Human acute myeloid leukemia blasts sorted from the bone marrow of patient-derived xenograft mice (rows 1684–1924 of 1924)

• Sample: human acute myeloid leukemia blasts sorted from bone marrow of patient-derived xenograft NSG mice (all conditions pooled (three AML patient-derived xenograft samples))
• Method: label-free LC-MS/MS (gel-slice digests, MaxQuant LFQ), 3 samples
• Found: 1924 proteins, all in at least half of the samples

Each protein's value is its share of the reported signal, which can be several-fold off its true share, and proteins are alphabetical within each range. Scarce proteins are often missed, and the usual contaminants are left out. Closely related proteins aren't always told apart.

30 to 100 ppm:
• AASDHPPT, L-aminoadipate-semialdehyde dehydrogenase-phosphopantetheinyl transferase [Q9NRN7]
• ABCF1, ATP-binding cassette sub-family F member 1 [Q8NE71]
• ABR, Active breakpoint cluster region-related protein [Q12979]
• ABRAXAS2, BRISC complex subunit Abraxas 2 [Q15018]
• ACAA1, 3-ketoacyl-CoA thiolase, peroxisomal [P09110]
• ACSF3, Malonate--CoA ligase ACSF3, mitochondrial [Q4G176]
• Acsl4, Long-chain-fatty-acid--CoA ligase 4 [Q9QUJ7]
• ACY1, Aminoacylase-1 [Q03154]
• AMPD2, AMP deaminase 2 [Q01433]
• AP2A2, AP-2 complex subunit alpha-2 [O94973]
• AP3D1, AP-3 complex subunit delta-1 [O14617]
• APAF1, Apoptotic protease-activating factor 1 [O14727]
• APOO, MICOS complex subunit MIC26 [Q9BUR5]
• ARFGEF1, Brefeldin A-inhibited guanine nucleotide-exchange protein 1 [Q9Y6D6]
• ARHGAP17, Rho GTPase-activating protein 17 [Q68EM7]
• ARRB2, Beta-arrestin-2 [P32121]
• ARSA, Arylsulfatase A [P15289]
• ASCC3, Activating signal cointegrator 1 complex subunit 3 [Q8N3C0]
• ASPH, Aspartyl/asparaginyl beta-hydroxylase [Q12797]
• ATP13A1, Endoplasmic reticulum transmembrane helix translocase [Q9HD20]
• BAK1, Bcl-2 homologous antagonist/killer [Q16611]
• BPNT1, 3'(2'),5'-bisphosphate nucleotidase 1 [O95861]
• BYSL, Bystin [Q13895]
• Carm1, Histone-arginine methyltransferase CARM1 [Q9WVG6]
• CARS1, Cysteine--tRNA ligase, cytoplasmic [P49589]
• Cbx1, Chromobox protein homolog 1 [P83917]
• CCDC88B, Coiled-coil domain-containing protein 88B [A6NC98]
• CD101, Immunoglobulin superfamily member 2 [Q93033]
• CDC5L, Cell division cycle 5-like protein [Q99459]
• CDK5RAP3, CDK5 regulatory subunit-associated protein 3 [Q96JB5]
• CGGBP1, CGG triplet repeat-binding protein 1 [Q9UFW8]
• CHMP4A, Charged multivesicular body protein 4a [Q9BY43]
• CLASP2, CLIP-associating protein 2 [O75122]
• CLINT1, Clathrin interactor 1 [Q14677]
• CNOT1, CCR4-NOT transcription complex subunit 1 [A5YKK6]
• CNOT9, CCR4-NOT transcription complex subunit 9 [Q92600]
• COMMD3, COMM domain-containing protein 3 [Q9UBI1]
• COMMD9, COMM domain-containing protein 9 [Q9P000]
• COPG2, Coatomer subunit gamma-2 [Q9UBF2]
• COPS3, COP9 signalosome complex subunit 3 [Q9UNS2]
• COPS4, COP9 signalosome complex subunit 4 [Q9BT78]
• COPS7B, COP9 signalosome complex subunit 7b [Q9H9Q2]
• CPSF3, Cleavage and polyadenylation specificity factor subunit 3 [Q9UKF6]
• CRYBG1, Beta/gamma crystallin domain-containing protein 1 [Q9Y4K1]
• Csnk2b, Casein kinase II subunit beta [P67871]
• CSTF2/CSTF2T, Cleavage stimulation factor subunit 2 [P33240]
• Cstf3, Cleavage stimulation factor subunit 3 [Q99LI7]
• CTDP1, RNA polymerase II subunit A C-terminal domain phosphatase [Q9Y5B0]
• CTR9, RNA polymerase-associated protein CTR9 homolog [Q6PD62]
• DCTN3, Dynactin subunit 3 [O75935]
• DCUN1D1, DCN1-like protein 1 [Q96GG9]
• DNAJC13, DnaJ homolog subfamily C member 13 [O75165]
• DOCK11, Dedicator of cytokinesis protein 11 [Q5JSL3]
• DYNLT1, Dynein light chain Tctex-type 1 [P63172]
• EHBP1L1, EH domain-binding protein 1-like protein 1 [Q8N3D4]
• EIF2A, Eukaryotic translation initiation factor 2A [Q9BY44]
• EIF2AK2, Interferon-induced, double-stranded RNA-activated protein kinase [P19525]
• EIF3J, Eukaryotic translation initiation factor 3 subunit J [O75822]
• Eif4g2, Eukaryotic translation initiation factor 4 gamma 2 [Q62448]
• ELAC2, Zinc phosphodiesterase ELAC protein 2 [Q9BQ52]
• ELF1, ETS-related transcription factor Elf-1 [P32519]
• EMC1, ER membrane protein complex subunit 1 [Q8N766]
• EMC2, ER membrane protein complex subunit 2 [Q15006]
• EMC3, ER membrane protein complex subunit 3 [Q9P0I2]
• Ep300, Histone acetyltransferase p300 [B2RWS6]
• ERLIN2, Erlin-2 [O94905]
• ETFDH, Electron transfer flavoprotein-ubiquinone oxidoreductase, mitochondrial [Q16134]
• FAM241A, Uncharacterized protein FAM241A [Q8N8J7]
• FECH, Ferrochelatase, mitochondrial [P22830]
• FYB1, FYN-binding protein 1 [O15117]
• GAK, Cyclin-G-associated kinase [O14976]
• GAR1, H/ACA ribonucleoprotein complex subunit 1 [Q9NY12]
• GATAD2A, Transcriptional repressor p66-alpha [Q86YP4]
• GCN1, Stalled ribosome sensor GCN1 [Q92616]
• GDI1, Rab GDP dissociation inhibitor alpha [P60028]
• GNAQ, Guanine nucleotide-binding protein G(q) subunit alpha [P50148]
• GOLGB1, Golgin subfamily B member 1 [Q14789]
• GOLT1B, Vesicle transport protein GOT1B [Q9Y3E0]
• GPS1, COP9 signalosome complex subunit 1 [Q13098]
• HCK, Tyrosine-protein kinase HCK [P08631]
• HDDC2, 5'-deoxynucleotidase HDDC2 [Q7Z4H3]
• HEBP2, Heme-binding protein 2 [Q9Y5Z4]
• IDI1, Isopentenyl-diphosphate Delta-isomerase 1 [Q13907]
• IFI35, Interferon-induced 35 kDa protein [P80217]
• ILVBL, 2-hydroxyacyl-CoA lyase 2 [A1L0T0]
• INPPL1, Phosphatidylinositol 3,4,5-trisphosphate 5-phosphatase 2 [O15357]
• IPO9, Importin-9 [Q96P70]
• ITGAE, Integrin alpha-E [P38570]
• KIF13B, Kinesin-like protein KIF13B [Q9NQT8]
• KYNU, Kynureninase [Q16719]
• LARP1, La-related protein 1 [Q6PKG0]
• LGALS3BP, Galectin-3-binding protein [Q08380]
• LMF2, Lipase maturation factor 2 [Q9BU23]
• LRBA, Lipopolysaccharide-responsive and beige-like anchor protein [P50851]
• LRMDA, Leucine-rich melanocyte differentiation-associated protein [Q9H2I8]
• MAN2A1, Alpha-mannosidase 2 [Q16706]
• MAN2C1, Alpha-mannosidase 2C1 [Q9NTJ4]
• MANF, Mesencephalic astrocyte-derived neurotrophic factor [P55145]
• MAPK3, Mitogen-activated protein kinase 3 [P27361]
• MCMBP, Mini-chromosome maintenance complex-binding protein [Q9BTE3]
• MEMO1, Protein MEMO1 [Q9Y316]
• MRPL28, Large ribosomal subunit protein bL28m [Q13084]
• MRPL38, Large ribosomal subunit protein mL38 [Q96DV4]
• MRPS2, Small ribosomal subunit protein uS2m [Q9Y399]
• MSH2, DNA mismatch repair protein Msh2 [P43246]
• MT-ND1, NADH-ubiquinone oxidoreductase chain 1 [P03886]
• MTHFS, 5-formyltetrahydrofolate cyclo-ligase [P49914]
• MYBBP1A, Myb-binding protein 1A [Q9BQG0]
• MYCBP2, E3 ubiquitin-protein ligase MYCBP2 [O75592]
• NAA15, N-alpha-acetyltransferase 15, NatA auxiliary subunit [Q9BXJ9]
• NAIP, Baculoviral IAP repeat-containing protein 1 [Q13075]
• NSDHL, Sterol-4-alpha-carboxylate 3-dehydrogenase, decarboxylating [Q15738]
• NTMT1, N-terminal Xaa-Pro-Lys N-methyltransferase 1 [Q9BV86]
• NUDCD1, NudC domain-containing protein 1 [Q96RS6]
• NUDT16, U8 snoRNA-decapping enzyme [Q96DE0]
• NUP155, Nuclear pore complex protein Nup155 [O75694]
• NUP160, Nuclear pore complex protein Nup160 [Q12769]
• NUP205, Nuclear pore complex protein Nup205 [Q92621]
• OCIAD2, OCIA domain-containing protein 2 [Q56VL3]
• Opa1, Dynamin-like GTPase OPA1, mitochondrial [P58281]
• OSBPL8, Oxysterol-binding protein-related protein 8 [Q9BZF1]
• OXCT1, Succinyl-CoA:3-ketoacid coenzyme A transferase 1, mitochondrial [P55809]
• PARVG, Gamma-parvin [Q9HBI0]
• PCCB, Propionyl-CoA carboxylase beta chain, mitochondrial [P05166]
• PCID2, PCI domain-containing protein 2 [Q5JVF3]
• PCYOX1, Prenylcysteine oxidase 1 [Q9UHG3]
• PEX11B, Peroxisomal membrane protein 11B [O96011]
• PIK3R4, Phosphoinositide 3-kinase regulatory subunit 4 [Q99570]
• PLBD2, Putative phospholipase B-like 2 [Q8NHP8]
• PLEKHO2, Pleckstrin homology domain-containing family O member 2 [Q8TD55]
• PLXNB2, Plexin-B2 [O15031]
• POR, NADPH--cytochrome P450 reductase [P16435]
• PPP1R12A, Protein phosphatase 1 regulatory subunit 12A [O14974]
• PPP1R18, Phostensin [Q6NYC8]
• Ppp4c, Serine/threonine-protein phosphatase 4 catalytic subunit [P97470]
• Prpsap1, Phosphoribosyl pyrophosphate synthase-associated protein 1 [Q9D0M1]
• PSMG2, Proteasome assembly chaperone 2 [Q969U7]
• PTPRJ, Receptor-type tyrosine-protein phosphatase eta [Q12913]
• PUS1, Pseudouridylate synthase 1 homolog [Q9Y606]
• RANBP2, E3 SUMO-protein ligase RanBP2 [P49792]
• RBM17, Splicing factor 45 [Q96I25]
• RFC3, Replication factor C subunit 3 [P40938]
• RHOT1, Mitochondrial Rho GTPase 1 [Q8IXI2]
• RNF20, E3 ubiquitin-protein ligase BRE1A [Q5VTR2]
• RNF40, E3 ubiquitin-protein ligase BRE1B [O75150]
• ROCK2, Rho-associated protein kinase 2 [O75116]
• RPS6KA4, Ribosomal protein S6 kinase alpha-4 [O75676]
• Rraga/Rragb, Ras-related GTP-binding protein A [Q80X95]
• RSL1D1, Ribosomal L1 domain-containing protein 1 [O76021]
• RTF2, Replication termination factor 2 [Q9BY42]
• SCFD1, Sec1 family domain-containing protein 1 [Q8WVM8]
• SDR39U1, Epimerase family protein SDR39U1 [Q9NRG7]
• SEC16A, Protein transport protein Sec16A [O15027]
• Sec61g, Protein transport protein Sec61 subunit gamma [P60060]
• SEC63, Translocation protein SEC63 homolog [Q9UGP8]
• SERPINB9, Serpin B9 [P50453]
• SH3GLB1, Endophilin-B1 [Q9Y371]
• SLC25A12, Electrogenic aspartate/glutamate antiporter SLC25A12, mitochondrial [O75746]
• Smarca4, SWI/SNF-related matrix-associated actin-dependent regulator of chromatin subfamily A member 4 [Q3TKT4]
• SNW1, SNW domain-containing protein 1 [Q13573]
• SPRYD4, SPRY domain-containing protein 4 [Q8WW59]
• SRSF11, Serine/arginine-rich splicing factor 11 [Q05519]
• STAG2, Cohesin subunit SA-2 [Q8N3U4]
• STAT2, Signal transducer and activator of transcription 2 [P52630]
• SUMF2, Inactive C-alpha-formylglycine-generating enzyme 2 [Q8NBJ7]
• SYNE3, Nesprin-3 [Q6ZMZ3]
• TBC1D9B, TBC1 domain family member 9B [Q66K14]
• TCIRG1, V-type proton ATPase 116 kDa subunit a 3 [Q13488]
• THOC2, THO complex subunit 2 [Q8NI27]
• TIMM50, Mitochondrial import inner membrane translocase subunit TIM50 [Q3ZCQ8]
• Tm9sf3, Transmembrane 9 superfamily member 3 [Q9ET30]
• TMED5, Transmembrane emp24 domain-containing protein 5 [Q9Y3A6]
• TMX2, Thioredoxin-related transmembrane protein 2 [Q9Y320]
• TP53BP1, TP53-binding protein 1 [Q12888]
• TRAPPC1, Trafficking protein particle complex subunit 1 [Q9Y5R8]
• Tubb2a/Tubb2b, Tubulin beta-2A chain [Q7TMM9]
• UAP1, UDP-N-acetylhexosamine pyrophosphorylase [Q16222]
• USP10, Ubiquitin carboxyl-terminal hydrolase 10 [Q14694]
• USP48, Ubiquitin carboxyl-terminal hydrolase 48 [Q86UV5]
• UTRN, Utrophin [P46939]
• WASHC5, WASH complex subunit 5 [Q12768]
• WDFY4, WD repeat- and FYVE domain-containing protein 4 [Q6ZS81]
• XPOT, Exportin-T [O43592]

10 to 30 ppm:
• ACOX3, Peroxisomal acyl-coenzyme A oxidase 3 [O15254]
• ARHGEF18, Rho guanine nucleotide exchange factor 18 [Q6ZSZ5]
• CC2D1A, Coiled-coil and C2 domain-containing protein 1A [Q6P1N0]
• CCDC22, Coiled-coil domain-containing protein 22 [O60826]
• CDIPT, CDP-diacylglycerol--inositol 3-phosphatidyltransferase [O14735]
• Ctbp2, C-terminal-binding protein 2 [P56546]
• DNAJC10, DnaJ homolog subfamily C member 10 [Q8IXB1]
• DPP9, Dipeptidyl peptidase 9 [Q86TI2]
• ECPAS, Proteasome adapter and scaffold protein ECM29 [Q5VYK3]
• EFL1, Elongation factor-like GTPase 1 [Q7Z2Z2]
• ELP1, Elongator complex protein 1 [O95163]
• EXOC4, Exocyst complex component 4 [Q96A65]
• FUCA1, Tissue alpha-L-fucosidase [P04066]
• GHDC, GH3 domain-containing protein [Q8N2G8]
• GNB4, Guanine nucleotide-binding protein subunit beta-4 [Q9HAV0]
• GRIPAP1, GRIP1-associated protein 1 [Q4V328]
• Ints3, Integrator complex subunit 3 [Q7TPD0]
• IPO4, Importin-4 [Q8TEX9]
• IRF3, Interferon regulatory factor 3 [Q14653]
• MGLL, Monoglyceride lipase [Q99685]
• MRI1, Methylthioribose-1-phosphate isomerase [Q9BV20]
• MRPL15, Large ribosomal subunit protein uL15m [Q9P015]
• MRPL44, Large ribosomal subunit protein mL44 [Q9H9J2]
• NAGLU, Alpha-N-acetylglucosaminidase [P54802]
• NCEH1, Neutral cholesterol ester hydrolase 1 [Q6PIU2]
• NELFB, Negative elongation factor B [Q8WX92]
• NQO2, Ribosyldihydronicotinamide dehydrogenase [quinone] [P16083]
• NUP107, Nuclear pore complex protein Nup107 [P57740]
• PARP10, Protein mono-ADP-ribosyltransferase PARP10 [Q53GL7]
• PDCL3, Phosducin-like protein 3 [Q9H2J4]
• PLXNC1, Plexin-C1 [O60486]
• PPP4R1, Serine/threonine-protein phosphatase 4 regulatory subunit 1 [Q8TF05]
• PTK2B, Protein-tyrosine kinase 2-beta [Q14289]
• RAB22A, Ras-related protein Rab-22A [Q9UL26]
• Rbm4b/Rbm4, RNA-binding protein 4B [Q8VE92]
• RDH14, Retinol dehydrogenase 14 [Q9HBH5]
• RFC5, Replication factor C subunit 5 [P40937]
• RPP30, Ribonuclease P protein subunit p30 [P78346]
• RRP12, RRP12-like protein [Q5JTH9]
• SART1, U4/U6.U5 tri-snRNP-associated protein 1 [O43290]
• SEC24A, Protein transport protein Sec24A [O95486]
• SEC24B, Protein transport protein Sec24B [O95487]
• SLC1A4, Neutral amino acid transporter A [P43007]
• SLC25A19, Mitochondrial thiamine pyrophosphate carrier [Q5IS35]
• Smndc1, Survival of motor neuron-related-splicing factor 30 [Q8BGT7]
• TDRD7, Tudor domain-containing protein 7 [Q8NHU6]
• TIMM44, Mitochondrial import inner membrane translocase subunit TIM44 [O43615]
• TRIM33, E3 ubiquitin-protein ligase TRIM33 [Q9UPN9]
• TRMT1, tRNA (guanine(26)-N(2))-dimethyltransferase [Q9NXH9]
• TTC38, Tetratricopeptide repeat protein 38 [Q5R3I4]
• UGDH, UDP-glucose 6-dehydrogenase [O60701]
• USP8, Ubiquitin carboxyl-terminal hydrolase 8 [P40818]
• WASHC4, WASH complex subunit 4 [Q2M389]
• WDR11, WD repeat-containing protein 11 [Q9BZH6]
• WDR3, WD repeat-containing protein 3 [Q9UNX4]
• YTHDF2, YTH domain-containing family protein 2 [Q9Y5A9]
• ZW10, Centromere/kinetochore protein zw10 homolog [O43264]

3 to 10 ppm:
• C8orf82, UPF0598 protein C8orf82 [Q6P1X6]